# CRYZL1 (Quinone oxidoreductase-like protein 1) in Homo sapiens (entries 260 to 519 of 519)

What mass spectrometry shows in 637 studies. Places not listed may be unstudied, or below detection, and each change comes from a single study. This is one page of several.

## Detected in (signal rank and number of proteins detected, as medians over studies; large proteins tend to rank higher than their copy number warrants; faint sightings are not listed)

• thoracic aorta	no. 3400 of 6800 (1 study)
• HT-1080 cells	no. 3400 of 6600 (4 studies, 2800 to 4200)
• SW1463 cells	no. 3900 of 8600 (1 study)
• dentate gyrus	no. 2900 of 4900 (1 study)
• lung tumor	no. 3400 of 6800 (2 studies, 3100 to 3800)
• iPSC-derived dopaminergic neurons	no. 3900 of 8800 (1 study)
• NCI-H2030 cells	no. 3100 of 5600 (2 studies, 2700 to 3600)
• liver endothelial cells	no. 3900 of 8400 (1 study)
• pelvis bone marrow	no. 3100 of 5500 (1 study)
• high-grade glioma	no. 2800 of 4600 (1 study)
• vertebra	no. 3200 of 5700 (1 study)
• A2780 cells	no. 3600 of 7300 (3 studies, 2600 to 3900)
• colon cancer cells	no. 3300 of 6100 (1 study)
• fibroblasts (Homo sapiens with Human betaherpesvirus 5)	no. 3500 of 6900 (1 study)
• patient-derived glioblastoma cells	no. 2700 of 4100 (1 study)
• 143B cells	no. 2800 of 4500 (1 study)
• HEK293 cells	no. 3600 of 7100 (27 studies, middle half 2200 to 4200)
• bronchial epithelial cells	no. 3100 of 5500 (1 study)
• VCaP cells	no. 3400 of 6300 (2 studies, 3300 to 3400)
• PSN1 cells	no. 4000 of 8900 (1 study)
• ARPE-19 cells	no. 3400 of 6600 (2 studies, 3000 to 3800)
• cerebellum	no. 2600 of 3700 (1 study)
• mature monocyte-derived dendritic cells (Homo sapiens with human herpesvirus 2)	no. 2600 of 3800 (1 study)
• cardiac fibroblasts	no. 2700 of 3900 (1 study)
• HEL cells	no. 3100 of 5500 (1 study)
• prostate cancer organoids	no. 3600 of 7100 (1 study)
• blood outgrowth endothelial cells	no. 3900 of 8300 (1 study)
• SK-N-BE(2) cells (Homo sapiens with Human alphaherpesvirus 3)	no. 3200 of 5600 (1 study)
• tumor pericytes	no. 3200 of 5600 (1 study)
• MIA PaCa-2 cells	no. 3400 of 6500 (6 studies, 2800 to 4700)
• kidney tubules	no. 3000 of 5000 (1 study)
• cancer cell lines	no. 3600 of 6900 (2 studies, 2200 to 4900)
• SKOV3-IP1 cells	no. 3400 of 6300 (1 study)
• dermal microvascular endothelial cells	no. 3500 of 6700 (2 studies, 3000 to 4000)
• articular chondrocytes	no. 3600 of 7200 (1 study)
• SK-N-SH cells (Homo sapiens with Severe acute respiratory syndrome coronavirus 2)	no. 2900 of 4600 (1 study)
• NB4 cells	no. 3300 of 6000 (1 study)
• gingival fibroblasts (Homo sapiens with Human alphaherpesvirus 1)	no. 3100 of 5200 (1 study)
• bladder cancer cell lines	no. 3000 of 4900 (1 study)
• pericytes	no. 3500 of 6500 (1 study)
• brain	no. 3000 of 4900 (4 studies, 1800 to 4200)
• differentiated neural progenitor cells	no. 3300 of 5900 (1 study)
• THP-1 macrophages (Homo sapiens with Vaccinia virus)	no. 3700 of 7200 (1 study)
• melanoma	no. 3700 of 7400 (2 studies, 2700 to 4700)
• LP-1 cells	no. 3900 of 8100 (1 study)
• BT-20 cells	no. 3400 of 6000 (2 studies, 2500 to 4300)
• Hep3B2.1-7 cells	no. 3500 of 6600 (1 study)
• SNU-387 cells	no. 3400 of 6300 (2 studies, 3100 to 3800)
• K029A cells	no. 3500 of 6600 (1 study)
• craniopharyngioma	no. 3200 of 5300 (1 study)
• KYSE-270 cells	no. 4000 of 8300 (1 study)
• aortic endothelial cells	no. 4000 of 8600 (1 study)
• pancreatic tumor	no. 4000 of 8200 (2 studies, 3800 to 4200)
• subcutaneous adipose tissue	no. 3000 of 4800 (2 studies, 2300 to 3800)
• bronchial epithelial cells (Homo sapiens with Severe acute respiratory syndrome coronavirus 2)	no. 3200 of 5400 (1 study)
• lung microvascular endothelial cells	no. 3000 of 4600 (1 study)
• U937 cells	no. 3400 of 5800 (5 studies, 2000 to 3600)
• jejunal enteroids	no. 3600 of 6700 (1 study)
• RCC4 cells	no. 3500 of 6300 (1 study)
• SIG-M5 cells	no. 3400 of 5800 (1 study)
• T cells	no. 2900 of 4400 (1 study)
• ovarian tumor	no. 3800 of 7300 (3 studies, 3400 to 4400)
• pericytes (Homo sapiens with Human immunodeficiency virus 1 with Severe acute respiratory syndrome coronavirus 2)	no. 3600 of 6500 (1 study)
• RS4;11 cells	no. 3400 of 5800 (1 study)
• MCF-7 cells	no. 3900 of 7800 (11 studies, middle half 3300 to 4900)
• lung	no. 4200 of 8800 (3 studies, 3500 to 4900)
• bronchial epithelial cells (Homo sapiens with Severe acute respiratory syndrome-related coronavirus)	no. 3300 of 5400 (1 study)
• SW620 cells	no. 3800 of 7200 (2 studies, 3300 to 4200)
• liver	no. 3400 of 5700 (6 studies, 610 to 4300)
• COR-L24 cells	no. 4100 of 8500 (1 study)
• colorectal tumor	no. 4000 of 8000 (2 studies, 3800 to 4200)
• U1 cells (Homo sapiens with Human immunodeficiency virus 1)	no. 3600 of 6400 (1 study)
• KM12C cells	no. 3700 of 6800 (1 study)
• iPSC-derived retinal pigment epithelium	no. 3900 of 7600 (1 study)
• IGROV1 cells	no. 3200 of 5200 (1 study)
• A549-ACE2 cells (Homo sapiens with Severe acute respiratory syndrome coronavirus 2)	no. 3400 of 5700 (3 studies, 2900 to 4000)
• HFFF-TERT fibroblasts (Homo sapiens with Vaccinia virus)	no. 3800 of 6900 (2 studies, 3700 to 3800)
• MDA-MB-231-LM2 cells	no. 3400 of 5600 (1 study)
• Huh7 cells (Homo sapiens with Severe acute respiratory syndrome coronavirus 2)	no. 3900 of 7600 (1 study)
• HFFF-TERT fibroblasts	no. 3800 of 6900 (2 studies, 3700 to 3800)
• T-REx-293 cells	no. 3800 of 7100 (2 studies, 3100 to 4500)
• OV81.2 cells	no. 3800 of 7200 (1 study)
• endothelial colony forming cells	no. 4100 of 8300 (1 study)
• pericytes (Homo sapiens with Severe acute respiratory syndrome coronavirus 2)	no. 3700 of 6500 (1 study)
• Flp-In T-REx 293 cells	no. 4200 of 8300 (1 study)
• SK-MEL-2 cells	no. 4100 of 8000 (1 study)
• SU.86.86 cells	no. 4100 of 7900 (1 study)
• A549 cells	no. 3900 of 7400 (14 studies, middle half 3700 to 4300)
• colon goblet cells	no. 3800 of 6800 (1 study)
• cultured adipocytes	no. 3600 of 6000 (1 study)
• peripheral blood AML blasts	no. 3400 of 5500 (1 study)
• KG-1a cells	no. 3600 of 6000 (1 study)
• IMR-90 cells	no. 4000 of 7500 (1 study)
• intestinal organoid monolayers (Homo sapiens with microbial community)	no. 3700 of 6300 (1 study)
• peripheral blood leukemia cells	no. 3500 of 5600 (3 studies, 3400 to 3500)
• MFM223 and MDA-MB-231 cells	no. 3900 of 6900 (1 study)
• liver metastasis	no. 3900 of 7000 (1 study)
• keratinocytes	no. 3300 of 4900 (1 study)
• OVCAR-8 cells	no. 3700 of 6300 (2 studies, 3600 to 3800)
• embryonic stem cells	no. 4400 of 9000 (3 studies, 2000 to 4500)
• Hs 578T cells	no. 3500 of 5500 (1 study)
• ES-2 cells	no. 3300 of 4800 (1 study)
• KURAMOCHI cells	no. 3300 of 5100 (1 study)
• cholangiocytes	no. 4100 of 7500 (1 study)
• KM12L4a cells	no. 3500 of 5600 (1 study)
• DKFZ-BT40 cells	no. 3600 of 5600 (1 study)
• 1321N1 cells	no. 5000 of 11000 (1 study)
• Ramos cells	no. 3900 of 6700 (2 studies, 3600 to 4200)
• skull	no. 3400 of 5100 (1 study)
• GP2d cells	no. 3800 of 6200 (1 study)
• pancreas	no. 3800 of 6200 (1 study)
• HMC3 cells	no. 4300 of 8200 (1 study)
• MCF10A cells	no. 4100 of 7300 (4 studies, 3800 to 4400)
• OVCAR-3 cells	no. 4500 of 8700 (2 studies, 3800 to 5100)
• 2-cell embryo	no. 3800 of 6100 (1 study)
• NCI-H660 cells	no. 4700 of 9500 (1 study)
• Huh7 cells	no. 4200 of 7600 (7 studies, 2400 to 6700)
• iPSC-derived endothelial cells	no. 4000 of 6700 (1 study)
• MM6 cells	no. 3700 of 5900 (1 study)
• A549-hACE2 cells	no. 4000 of 6700 (1 study)
• jejunal mucosa	no. 3900 of 6400 (1 study)
• LS180 cells	no. 5100 of 11000 (1 study)
• CD4+ CAR-T cells	no. 3500 of 5100 (1 study)
• induced pluripotent stem cells	no. 4300 of 7800 (10 studies, middle half 4100 to 4800)
• brain microvascular endothelial cells	no. 3600 of 5300 (3 studies, 2700 to 3900)
• skin organoid epidermis	no. 4100 of 7100 (1 study)
• EOL-1 cells	no. 3800 of 5900 (1 study)
• iPSC-derived cardiomyocytes	no. 3900 of 6400 (4 studies, 3000 to 5900)
• A549-hACE2 cells (Homo sapiens with Severe acute respiratory syndrome coronavirus 2)	no. 4000 of 6700 (1 study)
• OCI-AML5 cells	no. 3800 of 5900 (1 study)
• pelvis	no. 3600 of 5400 (1 study)
• SKM-1 cells	no. 3800 of 6000 (1 study)
• jejunal enterocytes	no. 3900 of 6200 (1 study)
• temporal cortex	no. 3600 of 5300 (1 study)
• Caco-2 cells (Homo sapiens with Severe acute respiratory syndrome coronavirus 2)	no. 3600 of 5200 (3 studies, 3000 to 4500)
• organotypic epidermis	no. 4100 of 6700 (1 study)
• MelJuSo cells	no. 4100 of 6700 (1 study)
• UM-UC-3 cells	no. 3600 of 5200 (1 study)
• MM.1S cells	no. 4200 of 6900 (4 studies, 2800 to 4200)
• OCI-AML2 cells	no. 3900 of 6100 (1 study)
• tumor	no. 4000 of 6200 (1 study)
• SCaBER cells	no. 3700 of 5400 (1 study)
• 22Rv1 cells	no. 4100 of 6600 (2 studies, 3800 to 4500)
• RKO cells	no. 4300 of 7000 (3 studies, 3600 to 4700)
• KG-1 cells	no. 4000 of 6000 (1 study)
• LNCaP cells	no. 4100 of 6300 (5 studies, 2300 to 4200)
• QBI-293 cells	no. 4300 of 7000 (1 study)
• NCI-H292 cells	no. 4000 of 6000 (1 study)
• BE(2)-C cells	no. 4500 of 7400 (1 study)
• stem cell-derived cerebral organoids	no. 3900 of 5600 (1 study)
• ML-2 cells	no. 4000 of 5800 (1 study)
• breast	no. 4200 of 6600 (2 studies, 3900 to 4600)
• pancreatic islets	no. 4400 of 6900 (1 study)
• colon organoids	no. 4600 of 7500 (1 study)
• hESC-derived organoids	no. 4500 of 7200 (1 study)
• colorectal cancer organoids	no. 4200 of 6200 (1 study)
• AC16 cells	no. 4300 of 6500 (2 studies, 4200 to 4400)
• PLB-985 cells	no. 4100 of 5900 (1 study)
• hepatic stellate cells	no. 4300 of 6400 (1 study)
• A549 cells (Homo sapiens with Influenza A virus)	no. 5100 of 8800 (2 studies, 4300 to 5800)
• KM12SM cells	no. 4500 of 6700 (1 study)
• EBC-1 cells	no. 4700 of 7100 (1 study)
• gastric cancer cell lines	no. 4800 of 7500 (1 study)
• Calu-3 cells (Homo sapiens with Severe acute respiratory syndrome coronavirus 2)	no. 4800 of 7400 (3 studies, 3900 to 5000)
• liver sinusoidal endothelial cells	no. 4600 of 6800 (1 study)
• U-87 MG cells	no. 5000 of 7900 (2 studies, 4500 to 5500)
• SEM cells	no. 5200 of 8100 (1 study)
• LS1034 cells	no. 5100 of 7900 (1 study)
• Huh7 cells (Homo sapiens with MERS coronavirus)	no. 4700 of 6900 (1 study)
• HepG2 cells	no. 5200 of 8200 (7 studies, 3600 to 5600)
• KBM-7 cells	no. 5100 of 7500 (1 study)
• cultured cancer cells	no. 5600 of 8300 (1 study)
• D283 Med cells	no. 6700 of 9600 (1 study)

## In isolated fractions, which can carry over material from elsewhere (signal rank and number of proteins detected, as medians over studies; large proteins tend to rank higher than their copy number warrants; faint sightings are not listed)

• LNCaP cells, extracellular vesicles	no. 1100 of 3800 (1 study)

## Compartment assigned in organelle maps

• cytosol, including cytoskeleton (UniProt gives early endosome)	HCC827 cells, NCI-H322 cells
• cytosol (UniProt gives early endosome)	NCI-H2009 cells, SGBS adipocytes

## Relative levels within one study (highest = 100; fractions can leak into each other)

• MDA-MB-231 cells 100, MDA-MB-468 cells 78, HCC1599 cells 76, BT-549 cells 72, down to HCC1937 cells 52
• foreskin fibroblasts 100, embryoid bodies 84, induced pluripotent stem cells 47
• HEL92.1.7 cells 100, UT-7 cells 84, MM1 cells 80, SET-2 cells 70, down to Mono-Mac-6 cells 22
• SK-MEL-1 cells 100, G-361 cells 57, SH-4 cells 42, A375 cells 42, down to SK-MEL-3 cells 29
• HLF cells 100, PLC/PRF/5 cells 73, HLE cells 71, HuH-6 cells 55, down to HuH-1 cells 13
• NCI-H2030 cells 100, K562 cells 94, A431 cells 88, LPS141 cells 86, down to SK-MEL-2 cells 44
• MIA PaCa-2 cells 100, SW1990 cells 98, PANC-1 cells 90, HPAC cells 45, down to AsPC-1 cells 26
• HLF cells 100, PLC/PRF/5 cells 73, HLE cells 72, Huh-6 cells 55, down to HuH-1 cells 13
• JHOC-5 cells 100, NIH:OVCAR-3 cells 76, A2780 cells 76, SK-OV-3 cells 65, down to OVSAHO cells 23

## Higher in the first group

• chromatin fraction of human BLaER1 cells | 24 h after induction vs uninduced, both DMSO vehicle | 2.6x (n=3)
• human Calu-3 cells | SARS-CoV-2 infection (24 h) vs mock | 1.4x (n=3)
• human cerebral organoids derived from stem cells | day 43 vs day 0 of differentiation | 1.8x (n=4)
• human cerebral organoids derived from stem cells | day 70 vs day 0 of differentiation | 2.2x (n=4)
• human cerebral organoids derived from stem cells | day 120 vs day 0 of differentiation | 2.1x (n=4)
• primary chronic lymphocytic leukemia B cells from peripheral blood of patients, cultured ex vivo | 48 h after BCR stimulation vs before stimulation | quantified only in 48 h (n=6)
• 10-week cortical organoids differentiated from human induced pluripotent stem cells vs human induced pluripotent stem cells (UCLiOO017-A-1 line) | cortical organoids (IDMA medium) vs undifferentiated iPSCs | 3.4x (n=3)
• 10-week cortical organoids differentiated from human induced pluripotent stem cells vs human induced pluripotent stem cells (UCLiOO017-A-1 line) | cortical organoids (BrainPhys medium) vs undifferentiated iPSCs | 2.6x (n=3)
• embryoid bodies differentiated from human hi12 iPSCs vs human hi12 induced pluripotent stem cells | embryoid bodies vs iPSCs | 1.8x (n=3)
• embryoid bodies differentiated from human HS980 embryonic stem cells vs human HS980 embryonic stem cells | embryoid body differentiation vs undifferentiated stem cells | 1.3x (n=3)
• human HEK293 cells | Tim8b knockout vs wild type, both untreated | 1.5x (n=3)
• human HEK293 cells | COX6B1 knockout vs wild type | 1.6x (n=3)
• human HEK293T cells | MG132 vs DMSO in complete medium | 2x (n=4)
• human HEK293T cells | MG132 vs DMSO in cysteine-free medium | 2.6x (n=4)
• human HT-1080 cells | PSTK knockout vs wild type | 1.9x (n=5)
• human HT-1080 cells | PSTK knockout vs wild type, both treated with BSO | 1.6x (n=5)
• H9 human embryonic stem cells differentiating into induced neurons by NGN2 induction | day 2 vs day 0 of neuronal differentiation | 1.7x (n=2)
• H9 human embryonic stem cells differentiating into induced neurons by NGN2 induction | day 4 vs day 0 of neuronal differentiation | 2.5x (n=2)
• H9 human embryonic stem cells differentiating into induced neurons by NGN2 induction | day 6 vs day 0 of neuronal differentiation | 2.8x (n=2)
• H9 human embryonic stem cells differentiating into induced neurons by NGN2 induction | day 8 vs day 0 of neuronal differentiation | 2.8x (n=2); this study has 2 more such comparisons
• human iPSC-derived cells carrying doxycycline-inducible NGN2, cultured feeder-free | day 7 of neuronal induction vs undifferentiated iPSCs | 2.8x (n=3)
• human iPSC-derived cells carrying doxycycline-inducible NGN2, cultured feeder-free | day 14 of neuronal induction vs undifferentiated iPSCs | 2.5x (n=3)
• human KOLF2.1J iPSCs differentiated into neurons in culture | day 7 of neuronal differentiation vs undifferentiated iPSCs | 1.9x (n=5)
• human KOLF2.1J iPSCs differentiated into neurons in culture | day 10 of neuronal differentiation vs undifferentiated iPSCs | 2.5x (n=5)
• human KOLF2.1J iPSCs differentiated into neurons in culture | day 14 of neuronal differentiation vs undifferentiated iPSCs | 2.1x (n=5)
• human KOLF2.1J iPSCs differentiated into neurons in culture | day 21 of neuronal differentiation vs undifferentiated iPSCs | 2.6x (n=5)
• human KOLF2.1J iPSCs differentiated into neurons in culture | day 28 of neuronal differentiation vs undifferentiated iPSCs | 3x (n=5)
• human LNCaP prostate cancer cells vs human RWPE-1 benign prostate epithelial cells | LNCaP prostate cancer cells vs benign RWPE-1 cells, both in MEM | 1.5x (n=3)
• human LUHMES cells differentiated towards neurons in culture | day 15 of differentiation vs day 0, wild type | 3.1x (n=3)
• human MDA-MB-231 breast cancer cells vs human MCF-10A breast epithelial cells | MDA-MB-231 triple-negative breast cancer cells vs non-tumorigenic MCF-10A cells | 5.8x (n=9)
• human MDA-MB-231BR breast cancer cells | Plasmax vs DMEM culture medium | quantified only in Plasmax (n=3)
• primary human myotubes differentiated in culture from skeletal muscle myoblasts in serum-free medium | IGF1 supplementation vs none, day 3 of differentiation | 2.4x (n=4)
• primary human myotubes differentiated in culture from skeletal muscle myoblasts in serum-free medium | IGF1 supplementation vs none, day 5 of differentiation | 3.2x (n=4)
• primary human myotubes differentiated in culture from skeletal muscle myoblasts in serum-free medium | IGF1 supplementation vs none, day 7 of differentiation | 5.1x (n=4)
• primary human myotubes differentiated in culture from skeletal muscle myoblasts in serum-free medium | IGF1 supplementation vs none, day 8 of differentiation | 3.2x (n=4); this study has 3 more such comparisons
• human PC3 prostate cancer cells vs human RWPE-1 benign prostate epithelial cells | PC3 prostate cancer cells vs benign RWPE-1 cells, both in MEM | 1.7x (n=3)
• human ReNcell neural stem cells differentiated into neurons | day 8 vs day 0 of neuronal induction, 2D culture | 1.4x (n=2)
• human ReNcell neural stem cells differentiated into neurons | day 18 vs day 0 of neuronal induction, 2D culture | 1.5x (n=2)
• human SH-SY5Y neuroblastoma cells | differentiated vs undifferentiated, wild type | 1.5x (n=3)
• human pluripotent stem cells differentiating into cerebral organoids | 4 days vs 0 min of differentiation | 1.3x (n=4)
• human pluripotent stem cells differentiating into cerebral organoids | 8 days vs 0 min of differentiation | 1.5x (n=4)
• human naive pluripotent stem cells differentiated in 2D culture toward trophectoderm | 2% DMSO vs N2B27 medium without DMSO | 1.5x

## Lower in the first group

• primary B cells isolated from human peripheral blood and cultured | EBV infection (2 days) vs uninfected | 1.5x (n=3)
• primary B cells isolated from human peripheral blood and cultured | EBV infection (4 days) vs uninfected | 1.6x (n=3)
• primary B cells isolated from human peripheral blood and cultured | EBV infection (7 days) vs uninfected | 1.5x (n=3)
• primary human coronary artery endothelial cells cultured for 7 days | 1% O2 vs 20% O2 for 7 days | 1.5x (n=5)
• human DLD-1 colorectal cancer cells | WEHI-092 (10 µM, 6 h) vs DMSO | 1.7x (n=5)
• human DLD-1 colorectal adenocarcinoma cells | WEHI-092 (6 h) vs DMSO | 1.7x (n=5)
• human HCT116 cells | indisulam (24 h) vs DMSO | 1.6x (n=6)
• human HEK293T cells | cPDS vs untreated | 1.9x (n=5)
• human induced pluripotent stem cells 201B7 vs human dermal fibroblasts HDF1388 in culture | iPSC 201B7 vs parental dermal fibroblasts | 2.4x (n=3)
• human Ff-I01 iPSCs differentiated into hepatocyte-like cells in 2D culture | day 7 of differentiation vs day 0 iPSCs | 1.4x (n=3)
• human SKOV3-IP1 ovarian cancer cells | 500 nM decitabine vs untreated | 1.8x (n=3)
• formalin-fixed paraffin-embedded testis biopsies from men with azoospermia | Sertoli cell only syndrome vs obstructive azoospermia with normal spermatogenesis | 1.7x (n=9)
• human U251 glioblastoma cells under continuous temozolomide treatment | temozolomide for 3 days vs untreated | 1.8x (n=5)
• human U251 glioblastoma cells under continuous temozolomide treatment | temozolomide for 6 days vs untreated | 3x (n=5)
• human U251 glioblastoma cells under continuous temozolomide treatment | temozolomide for 10 days vs untreated | 2.6x (n=5)
• human U-2 OS osteosarcoma cells | CPSF6 knockdown vs non-silencing control, both at 32 °C | 1.6x (n=4)
• human U-2 OS osteosarcoma cells | CPSF6 knockdown vs non-silencing control, both at 39 °C | 1.6x (n=4)
• culture supernatant of human U937 cells | TNF plus Smac mimetic plus IDN-6556 (7 h) vs untreated | quantified only in untreated 7h (n=4)

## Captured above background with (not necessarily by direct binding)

• human cerebrospinal fluid peptides in the flow-through of mixed-mode anion exchange glycopeptide enrichment | nanoparticle set B enrichment vs no nanoparticles | quantified only in Nanoparticle B (n=2)
• XO44 probe pull-downs from human MV4-11 cells | 1 µM XO44 probe vs no probe (DMSO only) | quantified only in Probe only (n=2)

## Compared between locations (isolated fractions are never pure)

• Homo sapiens CD4+ T cells | nucleus vs cytosol, resting cells | 5.6x lower (n=3)
• Homo sapiens CD4+ T cells | membrane/organelle fraction vs cytosol, resting cells | 3.1x lower (n=3)
• cortical brain tissue of healthy adult humans | isolated cerebral vessels vs bulk cortical tissue | 3.1x lower (n=4)
• Homo sapiens | fibroblasts vs iPSCs | 2.1x higher (n=3)
• Homo sapiens | foreskin fibroblasts vs H9 embryonic stem cells | 1.5x higher (n=3)
• Homo sapiens | foreskin fibroblasts vs HS980 embryonic stem cells | 1.7x higher (n=3)
• Homo sapiens | HCT116 vs HCT15 cells, both with BSA vehicle | 1.6x higher (n=6)
• Homo sapiens HEK293F cells | nuclear fraction vs cytoplasmic fraction | 2x lower (n=4)
• Homo sapiens | HLE cells vs PH5CH hepatocytes | 2.4x higher (n=3)
• Homo sapiens | KURAMOCHI vs NIHOVCAR3 cells | 1.6x lower (n=6)
• human neural stem cells | nucleus vs cytosol | 1.6x lower (n=4)
• Homo sapiens | hSYN1::dTomato+ neurons vs SOX2::EGFP+ progenitors at day 60 | 1.3x higher (n=3)
• Homo sapiens | hSYN1::dTomato+ neurons vs SOX2::EGFP+ progenitors at day 120 | 1.3x higher (n=3)